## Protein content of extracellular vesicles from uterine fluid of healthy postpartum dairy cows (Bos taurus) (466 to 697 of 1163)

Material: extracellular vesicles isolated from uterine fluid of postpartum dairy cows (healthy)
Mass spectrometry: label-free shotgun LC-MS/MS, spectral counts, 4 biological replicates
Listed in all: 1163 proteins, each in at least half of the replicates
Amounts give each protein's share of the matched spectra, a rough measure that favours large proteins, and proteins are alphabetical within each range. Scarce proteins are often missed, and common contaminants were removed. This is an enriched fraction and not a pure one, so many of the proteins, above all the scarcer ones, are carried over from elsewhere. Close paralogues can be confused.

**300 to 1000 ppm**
A0A3Q1LWG4; A0A3Q1MSF6 (Ig-like domain-containing protein); AARS1 (Alanine--tRNA ligase) [A6QLT9]; ABHD14B (Putative protein-lysine deacylase ABHD14B) [A7YY28]; ADAM10 (Disintegrin and metalloproteinase domain-containing protein 10) [Q10741]; APOA4 (Apolipoprotein A-IV) [Q32PJ2]; APOD (Apolipoprotein D) [Q32KY0]; APOH (Beta-2-glycoprotein 1) [P17690]; ARF4 (ADP-ribosylation factor 4) [Q3SZF2]; BCAS1 (Brain enriched myelin associated protein 1) [A0A3Q1LQB6]; BoLA (Major histocompatibility complex, class I, A) [A0A3Q1M0A3].
CAMK2A (calcium/calmodulin-dependent protein kinase) [A0A3Q1LJZ2]; CD59 (CD59 glycoprotein) [Q32PA1]; CKAP4 (Cytoskeleton associated protein 4) [F1ME65]; CLIC5 (Chloride intracellular channel protein 5) [P35526]; CNBP (CCHC-type zinc finger nucleic acid binding protein) [Q3T0Q6]; CNDP2 (Cytosolic non-specific dipeptidase) [Q3ZC84]; CNN2 (Calponin-2) [Q3SYU6]; CPNE6 (Copine-6) [Q2KHY1]; DLG1 (Discs large MAGUK scaffold protein 1) [A0A3Q1M7J1]; DNAJA1 (DnaJ homolog subfamily A member 1) [Q5E954]; DOCK9 (Dedicator of cytokinesis 9) [F1MQ43].
EEF1G (Elongation factor 1-gamma) [Q3SZV3]; EFTUD2 (116 kDa U5 small nuclear ribonucleoprotein component) [A4FUD3]; EIF2AK2 (Eukaryotic translation initiation factor 2-alpha kinase 2) [A0JNE6]; EIF2S1 (Eukaryotic translation initiation factor 2 subunit 1) [P68102]; EPHX2 (Epoxide hydrolase 2) [A0A3Q1MTI5]; EPPK1 (Epiplakin 1) [A0A3Q1LMV9]; ERP44 (Endoplasmic reticulum resident protein 44) [Q3T0L2]; F1N160 (Uncharacterized protein); FARP1 (FERM, ARH/RhoGEF and pleckstrin domain protein 1) [F1MFC6]; FARSA (Phenylalanine--tRNA ligase alpha subunit) [A7MBD4]; FMR1 (Fragile X messenger ribonucleoprotein 1) [A0A3Q1LTC7].
GNA13 (G protein subunit alpha 13) [G5E6P3]; GNAI3 (G protein subunit alpha i3) [Q3ZCA7]; GNG12 (Guanine nucleotide-binding protein G(I)/G(S)/G(O) subunit gamma-12) [Q28024]; GPI (Glucose-6-phosphate isomerase) [Q3ZBD7]; GSTP1 (Glutathione S-transferase P) [P28801]; HEG1 (Heart development protein with EGF like domains 1) [A0A3Q1MIM0]; HNRNPA1 (Heterogeneous nuclear ribonucleoprotein A1) [P09867]; HPX (Hemopexin) [Q3SZV7]; HUWE1 (HECT-type E3 ubiquitin transferase) [A0A3Q1LSM9]; KRAS (KRAS proto-onco, GTPase) [A0A3Q1LMP2]; KRIT1 (Krev interaction trapped protein 1) [Q6TNJ1].
LRBA (LPS responsive beige-like anchor protein) [A0A3Q1M0R9]; LY6G6C (Lymphocyte antigen 6 complex locus protein G6c) [A0JNL5]; MAP7 (Microtubule associated protein 7) [A0A3Q1LZ25]; MPDZ (Multiple PDZ domain protein) [A0A3Q1LKW6]; MYO5B (Unconventional myosin-Vb) [A0A3Q1MKF2]; NPC1 (NPC intracellular cholesterol transporter 1) [A0A3Q1NDF8]; PDLIM1 (PDZ and LIM domain protein 1) [Q5E9E1]; PDLIM5 (PDZ and LIM domain 5) [A0A3Q1MJ74]; PGM2 (Phosphoglucomutase 2) [F6QEU6]; PRPF8 (PRPF8 protein) [A7Z025]; PRXL2A (Peroxiredoxin-like 2A) [Q3ZBK2].
PSMA4 (Proteasome subunit alpha type-4) [Q3ZCK9]; PURB (Purine rich element binding protein B) [A0A3Q1MCZ1]; RAB10 (RAB10 protein) [A6QLS9]; RAB3A (Ras-related protein Rab-3A) [P11023]; RDX (Radixin) [Q32LP2]; ROCK1 (Rho-associated protein kinase 1) [Q8MIT6]; RP2 (Protein XRP2) [A7Z024]; RPL22L1 (Ribosomal protein eL22-like) [A4FUH0]; RPS12 (Small ribosomal subunit protein eS12) [Q76I81]; RPS18 (Small ribosomal subunit protein uS13) [Q3T0R1]; SAMHD1 (Deoxynucleoside triphosphate triphosphohydrolase SAMHD1) [Q0VCA5].
SF3B1 (Splicing factor 3b subunit 1) [F1MX61]; SNRNP70 (U1 small nuclear ribonucleoprotein 70 kDa) [Q1RMR2]; SNX9 (Sorting nexin) [A0A3Q1LUG5]; SRC (Tyrosine-protein kinase) [E1BIM8]; TARS3/TARS1 (Threonine--tRNA ligase 2, cytoplasmic) [A6QNM8]; TFF3 (Trefoil factor 3) [A8YXX7]; THY1 (Thy-1 cell surface antigen) [Q3SX33]; TLN1 (Talin 1) [A0A3Q1MLQ7]; TPPP3 (Tubulin polymerization-promoting protein family member 3) [Q3ZCC8]; TRIOBP (TRIO and F-actin binding protein) [Q2KHZ0]; VPS4B (Vacuolar protein sorting-associated protein 4B) [Q0VD48].
YBX3 (Y-box binding protein 3) [A0A3Q1LIJ0].

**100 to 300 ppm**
A0A3Q1LPI6 (Ig-like domain-containing protein); A0A3Q1M0K3; A0A3Q1M0P0; ADH5 (Alcohol dehydrogenase class-3) [Q3ZC42]; AHSG (Alpha-2-HS-glycoprotein) [P12763]; AIMP2 (Aminoacyl tRNA synthase complex-interacting multifunctional protein 2) [Q0II26]; AKAP13 (A-kinase anchoring protein 13) [A0A3Q1LUW4]; AKR1A1 (Aldo-keto reductase family 1 member A1) [Q3ZCJ2]; ALDH9A1 (4-trimethylaminobutyraldehyde dehydrogenase) [Q2KJH9]; ANKFY1 (Rabankyrin-5) [A0A3Q1MD15]; ANXA6 (Annexin A6) [P79134]; APMAP (Adipocyte plasma membrane-associated protein) [Q3T0E5]; ARHGEF7 (Rho guanine nucleotide exchange factor 7) [A0A3Q1M3G8].
ARID1A (AT-rich interaction domain 1A) [A0A3Q1M2B9]; ASRGL1 (Isoaspartyl peptidase/L-asparaginase) [Q32LE5]; ATIC (Bifunctional purine biosynthesis protein ATIC) [Q0VCK0]; ATL3 (Atlastin GTPase 3) [A5PJD6]; ATP2B4 (Plasma membrane calcium-transporting ATPase 4) [D3K0R6]; ATP6V1B1/ATP6V1B2 (V-type proton ATPase subunit B, kidney isoform) [P31407]; AZU1 (Azurocidin 1) [G3N0Q8]; C1QB (Complement C1q subcomponent subunit B) [Q2KIV9]; C1QC (Adiponectin B) [A0A3B0IZF8]; C23H6orf132 (Chromosome 23 C6orf132 homolog) [A0A3Q1LLX1]; CAD (CAD protein) [F1MVC0]; CAND1 (Cullin-associated NEDD8-dissociated protein 1) [A7MBJ5]; CAPG (Macrophage-capping protein) [Q865V6].
CAPNS1 (Calpain small subunit 1) [P13135]; CAPS (Calcyphosin) [Q0VCC0]; CARMIL1 (Capping protein regulator and myosin 1 linker 1) [F1MMJ6]; CCAR2 (Cell cycle and apoptosis regulator 2) [E1B9H3]; CD63 (CD63 antigen) [Q9XSK2]; CD9 (CD9 antigen) [P30932]; CLIC6 (Chloride intracellular channel protein) [A0A3Q1LJG3]; COL15A1 (Collagen alpha-1(XV) chain) [A0A3Q1LXM2]; COL6A3 (Collagen type VI alpha 3 chain) [E1BB91]; CRIP1 (Cysteine-rich protein 1) [Q56K04]; CRIP2 (Cysteine-rich protein 2) [Q0VFX8]; CRYBG1 (Crystallin beta-gamma domain containing 1) [A0A3Q1LX44]; CTNNB1 (Catenin beta-1) [Q0VCX4].
CYB5B (Cytochrome b5 type B) [A0A3S5ZPI7]; CYB5R3 (NADH-cytochrome b5 reductase 3) [P07514]; DBNL (Drebrin-like protein) [A6H7G2]; DCTN2 (Dynactin subunit 2) [Q3ZCF0]; DNAJA2 (DnaJ homolog subfamily A member 2) [Q2HJ94]; DNM1 (dynamin GTPase) [A0A3Q1LR08]; DYNLL1 (Dynein light chain 1, cytoplasmic) [P61285]; DYNLRB1 (Dynein light chain roadblock-type 1) [Q3T140]; EEF1D (Elongation factor 1-delta) [A5D989]; EIF3A (Eukaryotic translation initiation factor 3 subunit A) [E1B7R4]; EIF4A1 (Eukaryotic initiation factor 4A-I) [Q3SZ54]; ELP3 (Elongator complex protein 3) [Q2KJ61]; EMB (Embigin) [F1MF38].
ENTPD2 (Ectonucleoside triphosphate diphosphohydrolase 2) [G3MZH7]; EPB41L2 (Protein 4.1) [A0A3Q1LTY0]; ESYT1 (Extended synaptotagmin 1) [A0JN43]; FAM98B (Family with sequence similarity 98 member B) [F1MH61]; FRK (Tyrosine-protein kinase) [E1BPI3]; FXR1 (RNA-binding protein FXR1) [Q2TBT7]; G5E5V1 (Ig-like domain-containing protein); GALNT6 (Polypeptide N-acetylgalactosaminyltransferase 6) [Q5EA41]; GCLC (Glutamate--cysteine ligase) [A0A3Q1LU91]; GCN1 (GCN1 activator of EIF2AK4) [A0A3Q1M037]; GLG1 (Golgi apparatus protein 1) [A0A3Q1LJT3]; GRP (Gastrin-releasing peptide) [Q863C3]; H2AC20 (Histone H2A type 2-C) [A1A4R1].
HNRNPA2B1 (Heterogeneous nuclear ribonucleoproteins A2/B1) [Q2HJ60]; HNRNPUL1 (Heteroous nuclear ribonucleoprotein U like 1) [A0A3Q1LP65]; HPRT1 (Hypoxanthine-guanine phosphoribosyltransferase) [Q3SZ18]; HRG (Histidine-rich glycoprotein) [F1MKS5]; HSD17B13 (Hydroxysteroid (17-beta) dehydrogenase 13) [Q29RS1]; HSPA2 (Heat shock-related 70 kDa protein 2) [P34933]; HSPH1 (Heat shock protein 105 kDa) [Q0IIM3]; HTRA1 (Serine protease HTRA1) [F1N152]; HYOU1 (Hypoxia up-regulated protein 1) [A0A3Q1M930]; IGF2R (Cation-independent mannose-6-phosphate receptor) [P08169]; ITGA3 (Integrin alpha-3) [F1MMS9]; ITIH2 (Inter-alpha-trypsin inhibitor heavy chain H2) [P56651]; KHDRBS3 (KH RNA binding domain containing, signal transduction associated 3) [A0A3Q1LQR7].
KIF13A (Kinesin family member 13A) [A0A3Q1LFT6]; KPNB1 (Karyopherin subunit beta 1) [E1BFV0]; LARP1B (La ribonucleoprotein 1B) [A0A3Q1N4J1]; LOC100850808 (WAP domain-containing protein) [F1MFX8]; LOC509283 (E3 ubiquitin-protein ligase RNF213) [A0A3Q1LV49]; MARCKS (Myristoylated alanine-rich C-kinase substrate) [P12624]; MARCKSL1 (MARCKS-related protein) [Q0VBZ9]; MARS1 (Methionine--tRNA ligase, cytoplasmic) [Q2T9L8]; MFGE8 (Lactadherin) [Q95114]; MUC19 (Mucin-19) [P98091]; MYBBP1A (MYB binding protein 1a) [E1BKX3]; NOP58 (Nucleolar protein 58) [A0A3Q1MYD5]; NUDC (Nuclear migration protein nudC) [Q17QG2].
OTUB1 (Ubiquitin thioesterase) [Q3T0Y1]; PARP4 (Poly [ADP-ribose] polymerase) [A0A3Q1MPT8]; PDIA6 (Protein disulfide-isomerase A6) [F6QH94]; PFN2 (Profilin-2) [Q09430]; PGAM2/PGAM1 (Phosphoglycerate mutase 2) [Q32KV0]; PGD (6-phosphogluconate dehydrogenase, decarboxylating) [A0A3S5ZPM3]; PGRMC1 (Membrane-associated progesterone receptor component 1) [Q17QC0]; PLXNB2 (Plexin-B2) [A0A3Q1MQ74]; PPIB (Peptidyl-prolyl cis-trans isomerase B) [P80311]; PPP2R1A (Serine/threonine-protein phosphatase 2A 65 kDa regulatory subunit A alpha isoform) [Q32PI5]; PRKAR2B (cAMP-dependent protein kinase type II-beta regulatory subunit) [P31322]; PRKCD (Protein kinase C delta type) [A0A3Q1MRR6]; PRPF19 (Pre-mRNA-processing factor 19) [Q08E38].
PRPSAP1 (Phosphoribosyl pyrophosphate synthase-associated protein 1) [Q08DW2]; PRSS8 (Serine protease 8) [A0A3Q1MAQ8]; PSAP (Prosaposin) [P26779]; PSMA5 (Proteasome subunit alpha type-5) [Q5E987]; PSMA7 (Proteasome subunit alpha type-7) [Q3ZBG0]; PSMB6 (Proteasome subunit beta type-6) [Q3MHN0]; PSMB8 (Proteasome subunit beta type-8) [Q3T112]; PSMC4 (26S proteasome regulatory subunit 6B) [Q3T030]; PSMD2 (26S proteasome non-ATPase regulatory subunit 2) [P56701]; PSME1 (Proteasome activator complex subunit 1) [Q4U5R3]; PURA (Purine rich element binding protein A) [E1BMW9]; RAB35 (Ras-related protein Rab-35) [A0A3Q1MQN4]; RAB5B (RAB5B, member RAS onco family) [F1MNI4].
RAP2C (Ras-related protein Rap-2c) [Q08DI5]; RBM23 (RNA binding motif protein 23) [A0A3Q1LKV3]; RHPN2 (Rhophilin-2) [A4FUC9]; RPS4 (Small ribosomal subunit protein eS4) [P79103]; RPSA (Small ribosomal subunit protein uS2) [P26452]; S100A11 (Protein S100) [F1MX83]; S100A2 (Protein S100-A2) [P10462]; S100A8 (Protein S100-A8) [P28782]; S100G (Protein S100-G) [P02633]; SART3 (Spliceosome associated factor 3, U4/U6 recycling protein) [F1N0I9]; SDF4 (45 kDa calcium-binding protein) [Q3ZBZ1]; SEPTIN7 (Septin-7) [Q6Q137]; SERPINB1/SERPINB8 (Leukocyte elastase inhibitor) [Q1JPB0].
SFPQ (Splicing factor proline and glutamine rich) [A0A3Q1LXA1]; SLC11A2 (Solute carrier family 11 member 2) [A0A3Q1LUR6]; SLC44A2 (Choline transporter-like protein 2) [A5D7H3]; SLC5A4 (Solute carrier family 5 member 4) [E1BLB0]; SNX18 (Sorting nexin) [A4IFN6]; SRP68 (Signal recognition particle subunit SRP68) [A0A3Q1LNK7]; SSB (Lupus La protein homolog) [P10881]; STAU2 (Double-stranded RNA-binding protein Staufen homolog 2) [A0A3Q1MIY7]; SYPL1 (Synaptophysin like 1) [A0A3S5ZPC1]; TACSTD2 (Tumor associated calcium signal transducer 2) [F1MSN2]; TCAF2 (TRPM8 channel-associated factor 2) [A6QLU7]; TDGF1 (Growth factor) [Q58D57]; TFG (Trafficking from ER to golgi regulator) [A0A3Q1LS09].
THBS1/THBS2 (Thrombospondin-1) [Q28178]; TMC4 (Transmembrane channel-like protein) [E1BNW4]; TMC5 (Transmembrane channel-like protein) [F1MIU3]; TOLLIP (Toll-interacting protein) [Q2LGB5]; TOM1 (Target of myb1 membrane trafficking protein) [A0A3Q1MAL1]; TOP2B (DNA topoisomerase 2) [A0A3Q1M9M6]; TUBA1C (Tubulin alpha-1C chain) [Q3ZCJ7]; U2AF1/U2AF1L4 (Splicing factor U2AF 35 kDa subunit) [A1A4K8]; UGT1A1 (UDP-glucuronosyltransferase) [A0A3Q1M423]; WDR37 (WD repeat domain 37) [E1B9V7]; ZC3HAV1 (Zinc finger CCCH-type containing, antiviral 1) [E1BCF8].